== Proteins in extracellular vesicles isolated from mouse lung tissue after different pre-treatments [1-440 of 2641] ==

Extracellular vesicles were isolated from mouse lung tissue and their proteins identified by label-free mass spectrometry. Before isolation the lungs were either perfused to flush out blood, gently meshed to loosen the tissue, both, or neither, and all four preparations are combined here. Vesicles from solid tissue are collected from the space between cells, so preparations also carry extracellular matrix and some material from damaged cells.

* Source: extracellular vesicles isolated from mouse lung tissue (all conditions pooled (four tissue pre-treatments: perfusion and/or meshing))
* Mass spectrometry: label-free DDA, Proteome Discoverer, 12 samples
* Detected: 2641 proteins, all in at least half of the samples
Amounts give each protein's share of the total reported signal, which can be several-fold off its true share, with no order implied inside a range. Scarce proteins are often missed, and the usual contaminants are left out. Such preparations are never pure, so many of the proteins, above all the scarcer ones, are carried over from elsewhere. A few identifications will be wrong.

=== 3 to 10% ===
gene	known location
Acta2	cytoplasm and cytoskeleton
Cyp2f2	endoplasmic reticulum and microsome membrane
Fbn1	secreted and extracellular space

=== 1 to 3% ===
symbol	known location
Anxa2	secreted and extracellular space
Anxa3	
Anxa5	
Anxa6	cytoplasm and melanosome
Ces1d	endoplasmic reticulum and cytoplasm
Col6a2	secreted and extracellular space
Ephx1	microsome membrane and endoplasmic reticulum
Fmo2	microsome membrane and endoplasmic reticulum
H2bc3	nucleus and chromosome
H4c1	nucleus and chromosome
Msn	cell membrane and cytoplasm
Myh9	cytoplasm and cytoskeleton
Pdia3	endoplasmic reticulum and melanosome
Scgb1a1	secreted

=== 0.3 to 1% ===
symbol	known location
Actb	cytoplasm and cytoskeleton
Actbl2	cytoplasm and cytoskeleton
Anxa1	nucleus and cytoplasm
Anxa4	zymogen granule membrane
Calr	endoplasmic reticulum and cytoplasm
Cd36	cell membrane and apical cell membrane
Col6a1	secreted and extracellular space
Cyb5r3	endoplasmic reticulum and mitochondrion
Cyp4b1	endoplasmic reticulum and microsome membrane
Dpep1	apical cell membrane and cell projection
Ehd2	cell membrane and membrane
H2ac20	nucleus and chromosome
H3c1	nucleus and chromosome
Hsp90b1	endoplasmic reticulum and sarcoplasmic reticulum lumen
Hspa5	endoplasmic reticulum and melanosome
Icam1	membrane
Itgb1	cell membrane and cell projection
Mvp	cytoplasm and nucleus
Myh11	melanosome and cytoplasm
Myl6	
Myl9	cytoplasm and cytoskeleton
P4hb	endoplasmic reticulum and melanosome
Pzp	secreted
Rhoa	cell membrane and cytoplasm
Slc25a5	mitochondrion and membrane
Tpp2	cytoplasm and nucleus
Txndc5	endoplasmic reticulum
Ugt1a6	microsome and endoplasmic reticulum

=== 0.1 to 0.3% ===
symbol	known location
A2m	secreted
Ace	cell membrane and cytoplasm
Acsl1	mitochondrion and peroxisome
Acta1	cytoplasm and cytoskeleton
Aldh1a1	cytoplasm and cytosol
Aldh3a2	membrane and microsome membrane
Aldh3b1	cell membrane
Anpep	cell membrane
Anxa11	cytoplasm and melanosome
Anxa7	
Aoc3	cell membrane
Ap2m1	cell membrane and membrane
Apmap	membrane
Arl8b	late endosome membrane and lysosome
Atp1a1	cell membrane and basolateral cell membrane
Atp2a1	endoplasmic reticulum and sarcoplasmic reticulum membrane
Atp2a2	endoplasmic reticulum and sarcoplasmic reticulum membrane
Atp8a1	cytoplasmic vesicle and secretory vesicle
Calm2	cytoplasm and cytoskeleton
Canx	endoplasmic reticulum and mitochondrion
Cask	nucleus and cytoplasm
Cav1	Golgi and cell membrane
Cd63	cell membrane and lysosome
Cdc42	cell membrane and midbody
Cnp	membrane and melanosome
Cpne3	nucleus and cytoplasm
Cyp2b10	endoplasmic reticulum and microsome membrane
Cyp2s1	endoplasmic reticulum and microsome membrane
Ddost	endoplasmic reticulum
Dync1h1	cytoplasm and cytoskeleton
Enpep	cell membrane
Entpd2	cell membrane
Erp44	endoplasmic reticulum
Ezr	apical cell membrane and cell projection
Fbn2	secreted and extracellular space
Flna	cytoplasm and cell cortex
Fmo1	endoplasmic reticulum
Ganab	endoplasmic reticulum and Golgi
Glud1	mitochondrion and endoplasmic reticulum
Gna11	cell membrane and cytoplasm
Gnai2	cytoplasm and cytoskeleton
Gnb2	cytoplasm and perinuclear region
Gng12	cell membrane
Gprc5a	cell membrane
Gsn	cytoplasm and cytoskeleton
Hbb-b1	
Hsd17b11	endoplasmic reticulum and lipid droplet
Hsp90aa1	nucleus and cytoplasm
Ighm	secreted and cell membrane
Igkv6-17	
Inmt	cytoplasm
Itga3	cell membrane and cell projection
Itga8	membrane and cell membrane
Lamc1	secreted and extracellular space
Lman1	endoplasmic reticulum and Golgi
Lman2	Golgi
Lrp1	cell membrane and membrane
M6pr	lysosome
Mme	cell membrane
Myh10	cell projection and lamellipodium
Myh14	
Myo1b	
Myo1c	cytoplasm and nucleus
Myo1d	cytoplasm and perikaryon
Myof	cell membrane and nucleus
Nceh1	cell membrane and microsome
Npnt	secreted and extracellular space
Nt5e	cell membrane
Nucb1	Golgi and cytoplasm
Pdia4	endoplasmic reticulum and melanosome
Pigt	endoplasmic reticulum
Pon1	secreted and extracellular space
Pon3	secreted and extracellular space
Ppia	cytoplasm and secreted
Ppib	endoplasmic reticulum and melanosome
Prdx2	cytoplasm
Prkcsh	endoplasmic reticulum
Ptgis	endoplasmic reticulum
Ptgs1	microsome membrane and endoplasmic reticulum
Rac1	cell membrane and melanosome
Ralb	cell membrane and midbody
Rap1b	cell membrane and cytoplasm
Rdx	cell membrane and cytoplasm
Rpn1	endoplasmic reticulum
Rpn2	endoplasmic reticulum
Rtn4	endoplasmic reticulum and cell membrane
S100a10	
S100a6	nucleus and cytoplasm
Selenbp1	nucleus and cytoplasm
Sftpa1	secreted and extracellular space
Slc44a2	cell membrane and mitochondrion
Sptan1	cytoplasm and cytoskeleton
Sptbn1	cytoplasm and cytoskeleton
Sptlc2	endoplasmic reticulum
Tf	secreted
Tfrc	cell membrane and melanosome
Tln1	cell projection and ruffle membrane
Tmed10	endoplasmic reticulum and Golgi
Tmed2	cytoplasmic vesicle membrane and cytoplasmic vesicle
Tmem43	endoplasmic reticulum and nucleus
Tpm1	cytoplasm and cytoskeleton
Tspan8	cell membrane
Tubb4b	cytoplasm and cytoskeleton
Uggt1	endoplasmic reticulum
Vcl	cell membrane and cell junction
Wfs1	endoplasmic reticulum and cytoplasmic vesicle
Ywhae	nucleus and cytoplasm

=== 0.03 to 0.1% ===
gene	known location
Actn1	cytoplasm and cytoskeleton
Actn4	nucleus and cytoplasm
Adam10	cell membrane and Golgi
Adh1	cytoplasm
Ager	cell membrane and cell projection
Ap2a2	cell membrane and membrane
Ap2b1	cell membrane and membrane
Apoh	secreted
Aqp5	apical cell membrane and cell membrane
Arhgap1	cytoplasm
Arl6ip1	endomembrane system and endoplasmic reticulum
Arpc3	cytoplasm and cytoskeleton
Atp11a	cell membrane and early endosome
Atp2a3	endoplasmic reticulum and sarcoplasmic reticulum membrane
Atp2b4	membrane and cell projection
Atp5f1a	mitochondrion and cell membrane
Atp5f1b	mitochondrion
Atp6v0a1	cytoplasmic vesicle and clathrin-coated vesicle membrane
Banf1	nucleus and chromosome
Bcam	cell membrane
Bcap31	endoplasmic reticulum
Bsg	cell membrane and photoreceptor inner segment
C3	secreted and cell surface
C5	secreted and target cell membrane
Ca4	cell membrane
Ca6	secreted
Cacna2d1	membrane and cell membrane
Calu	endoplasmic reticulum and Golgi
Cat	peroxisome
Cct6a	cytoplasm
Cd34	membrane
Cd82	cell membrane and cytoplasmic vesicle
Cdipt	endoplasmic reticulum and cell membrane
Chil3	secreted and rough endoplasmic reticulum lumen
Ckap4	endoplasmic reticulum and cell membrane
Clcc1	endoplasmic reticulum
Clic5	Golgi and cytoplasm
Cltc	cytoplasmic vesicle membrane and membrane
Cox6c	mitochondrion
Cp	secreted
Cpm	cell membrane
Cpne1	nucleus and cytoplasm
Ctnna1	cytoplasm and cytoskeleton
Cxadr	cell membrane and basolateral cell membrane
Cyb5a	endoplasmic reticulum and microsome membrane
Cyfip1	cytoplasm and perinuclear region
Cyp2a5	endoplasmic reticulum and microsome membrane
Dad1	endoplasmic reticulum
Ddah2	cytoplasm and mitochondrion
Ddb1	cytoplasm and nucleus
Dnajc3	endoplasmic reticulum
Dpp4	secreted and cell membrane
Dpysl2	cytoplasm and cytosol
Ebp	endoplasmic reticulum and nucleus
Ece1	cell membrane
Eef1a1	cytoplasm and nucleus
Eef2	cytoplasm and nucleus
Ehd1	recycling endosome membrane and early endosome membrane
Eif3c	cytoplasm
Elapor1	cell membrane and late endosome membrane
Emc1	endoplasmic reticulum
Erap1	endoplasmic reticulum
Ergic1	endoplasmic reticulum and Golgi
Erlin2	endoplasmic reticulum
F11r	cell junction and tight junction
Fasn	cytoplasm and melanosome
Fbln5	secreted and extracellular space
Fermt2	cytoplasm and cell cortex
Flot2	cell membrane and membrane
Fmo3	microsome membrane and endoplasmic reticulum
Fn1	secreted and extracellular space
Gde1	cell membrane and cytoplasmic vesicle membrane
Gdi2	cytoplasm and membrane
Glg1	cell membrane and Golgi
Gna13	membrane and melanosome
Gnaq	cell membrane and Golgi
Gnas	cell membrane
Gnb1	
Gpm6a	cell membrane and cell projection
Gspt1	
Gstm1	cytoplasm
Gstm2	cytoplasm
H2-Ab1	membrane
H2-D1	membrane
H6pd	endoplasmic reticulum
Hp	secreted
Hpcal1	membrane
Hpx	secreted
Hsd11b1	endoplasmic reticulum
Hsd17b12	endoplasmic reticulum
Hsp90ab1	cytoplasm and melanosome
Hspa8	cytoplasm and melanosome
Hspg2	secreted and extracellular space
Hyou1	endoplasmic reticulum
Igf2r	Golgi and endosome membrane
Ilk	cell junction and focal adhesion
Ilvbl	endoplasmic reticulum
Inpp5a	cell membrane and cell projection
Iqgap1	cell membrane and nucleus
Itga1	membrane
Itga2	membrane
Itgav	cell membrane and cell junction
Itgax	membrane
Itgb2	cell membrane and membrane raft
Itgb3	cell membrane and cell projection
Itpr3	endoplasmic reticulum and cytoplasmic vesicle
Krt18	nucleus and cytoplasm
Krt19	
Krt7	
Lama3	secreted and extracellular space
Lama5	secreted and extracellular space
Lamb2	secreted and extracellular space
Lamp2	lysosome and endosome membrane
Lamp3	cell surface and lysosome
Lnpep	cell membrane and endomembrane system
Lrp2	apical cell membrane and endosome lumen
Man2a1	Golgi
Manf	secreted and endoplasmic reticulum
Mapk3	cytoplasm and nucleus
Mfap5	secreted and extracellular space
Mfge8	membrane and secreted
Mogs	endoplasmic reticulum
Mrc1	endosome membrane and cell membrane
Myadm	membrane
Myl12b	
Nckap1	cell membrane and cell projection
Nedd4l	cytoplasm and Golgi
Nherf2	endomembrane system and nucleus
Niban2	cytoplasm and cytosol
Nomo1	endoplasmic reticulum
Nptn	cell membrane and postsynaptic density
Nucb2	cytoplasm and perikaryon
P4ha2	endoplasmic reticulum
Parp4	cytoplasm and nucleus
Pcyox1	lysosome
Pdcd6ip	cytoplasm and cytosol
Pdia6	endoplasmic reticulum and cell membrane
Pecam1	cell membrane and membrane raft
Pgap1	endoplasmic reticulum
Pgrmc1	microsome membrane and endoplasmic reticulum
Pls3	cytoplasm
Plxdc2	membrane
Pomgnt2	endoplasmic reticulum
Ppl	cell junction and desmosome
Ppp1ca	cytoplasm and nucleus
Prdx1	cytoplasm
Prdx5	mitochondrion and cytoplasm
Prdx6	cytoplasm and lysosome
Psap	secreted and lysosome
Psma1	cytoplasm and nucleus
Psma3	cytoplasm and nucleus
Psma4	cytoplasm and nucleus
Psma6	cytoplasm and nucleus
Psma7	cytoplasm and nucleus
Psmb1	cytoplasm and nucleus
Psmb2	cytoplasm and nucleus
Psmb7	cytoplasm and nucleus
Ptk7	membrane and cell junction
Ptprc	cell membrane and membrane raft
Rab11b	recycling endosome membrane and cytoplasmic vesicle
Rab14	recycling endosome and early endosome membrane
Rab1a	Golgi and endoplasmic reticulum
Rpl15	cytoplasm
Rpl4	cytoplasm
Rpl6	cytoplasm and cytosol
Rpl7	cytoplasm
Rplp0	nucleus and cytoplasm
Rps2	cytoplasm and nucleus
Rps3	cytoplasm and nucleus
Rps9	cytoplasm and nucleus
Rras	cell membrane
Rras2	cell membrane and Golgi
Rsu1	
Rtn3	endoplasmic reticulum and Golgi
Sacm1l	endoplasmic reticulum and Golgi
Scarb2	lysosome
Sdha	mitochondrion
Sec11a	endoplasmic reticulum
Sec61a1	endoplasmic reticulum
Sec62	endoplasmic reticulum
Serpinh1	endoplasmic reticulum
Sftpb	secreted and extracellular space
Sftpc	secreted and extracellular space
Sftpd	secreted and extracellular space
Sgpl1	endoplasmic reticulum
Slc34a2	apical cell membrane
Slc39a4	cell membrane and recycling endosome membrane
Slc3a2	apical cell membrane and cell membrane
Sort1	Golgi and endosome membrane
Sparc	secreted and extracellular space
Spcs2	endoplasmic reticulum
Spcs3	endoplasmic reticulum
Sri	cytoplasm and sarcoplasmic reticulum membrane
Ssr1	endoplasmic reticulum
Ssr4	endoplasmic reticulum
Stat1	cytoplasm and nucleus
Stom	cell membrane and cytoplasm
Stt3a	endoplasmic reticulum
Stt3b	endoplasmic reticulum
Sypl1	cytoplasmic vesicle membrane and melanosome
Tacstd2	membrane
Tagln2	
Taok1	cytoplasm
Tecr	endoplasmic reticulum
Tkt	
Tm9sf2	endosome membrane and Golgi
Tm9sf3	membrane
Tm9sf4	membrane and Golgi
Tmed9	endoplasmic reticulum and Golgi
Tmem109	nucleus and endoplasmic reticulum
Tmem205	membrane
Tmem30a	membrane and cell membrane
Tmem33	endoplasmic reticulum and melanosome
Tmem87b	Golgi
Tmx3	endoplasmic reticulum
Tuba1b	cytoplasm and cytoskeleton
Tuba4a	cytoplasm and cytoskeleton
Tusc3	endoplasmic reticulum
Uba52	cytoplasm and nucleus
Uqcrc2	mitochondrion
Vdac1	mitochondrion and cell membrane
Vdac2	mitochondrion and membrane
Vim	cytoplasm and cytoskeleton
Vsnl1	
Wdr1	cytoplasm and cytoskeleton
Ywhag	cytoplasm and cytosol
Ywhah	cytoplasm
Ywhaq	cytoplasm
Ywhaz	cytoplasm and melanosome
Zmpste24	endoplasmic reticulum and nucleus

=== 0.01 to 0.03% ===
gene	known location
Abhd12	endoplasmic reticulum and mitochondrion
Ap1g1	Golgi and cytoplasmic vesicle
Arf3	Golgi and cytoplasm
Atp1b1	cell membrane and apical cell membrane
Baiap2l1	cytoplasm and cytoskeleton
Bst1	cell membrane
Calcrl	cell membrane
Capza2	
Casq2	sarcoplasmic reticulum lumen
Cd5l	secreted and cytoplasm
Ces1	endoplasmic reticulum and cytoplasm
Ces1f	lipid droplet and cytoplasm
Cndp2	cytoplasm
Cnpy2	endoplasmic reticulum
Ctsa	lysosome
Dip2b	cell projection and dendrite
Dnajb11	endoplasmic reticulum
Efemp1	secreted and extracellular space
Entpd1	membrane and caveola
Faah	endoplasmic reticulum and Golgi
Fam177a1	
Frem2	cell membrane
Galnt2	Golgi and secreted
Gar1	nucleus and nucleolus
Gdpd1	cytoplasm and membrane
Gsta3	cytoplasm
Igsf3	membrane
Itga2b	membrane
Itgb5	cell membrane
Lamb1	secreted and extracellular space
Lamb3	secreted and extracellular space
Lims1	cell junction and focal adhesion
Lman2l	endoplasmic reticulum and Golgi
Lpcat1	endoplasmic reticulum and Golgi
Lrpap1	rough endoplasmic reticulum lumen and endoplasmic reticulum
Macf1	cytoplasm and cytoskeleton
Magt1	cell membrane and endoplasmic reticulum
Mlec	endoplasmic reticulum
Naxd	mitochondrion
Ncln	endoplasmic reticulum
Ncstn	membrane and cytoplasmic vesicle membrane
Pacsin2	cytoplasm and cytoskeleton
Pkm	cytoplasm and nucleus
Pkp2	nucleus and cell junction
Plvap	cell membrane and membrane
Plxnb2	cell membrane
Psmb4	cytoplasm and nucleus
Psmb6	cytoplasm and nucleus
Reep5	endoplasmic reticulum and sarcoplasmic reticulum membrane
Rpl18	cytoplasm and cytosol
Rpl18a	cytoplasm
Syngr2	cytoplasmic vesicle membrane and cytoplasmic vesicle
Tbxas1	endoplasmic reticulum
Tgm2	cytoplasm and cytosol
Tmed4	endoplasmic reticulum
Txn	nucleus and cytoplasm
Uqcrc1	mitochondrion
Vnn1	cell membrane

Club-cell proteins such as uteroglobin (Scgb1a1) and cytochrome P450 2F2 rank near the top, alongside many annexins and extracellular matrix components like fibrillin-1 and collagen VI, which are typical of tissue-derived vesicle preparations. Pregnancy zone protein and alpha-2-macroglobulin point to plasma carryover, since the pool includes lungs that were not perfused. Histones and ER chaperones such as BiP, calreticulin and protein disulfide-isomerases suggest some co-isolated cellular material.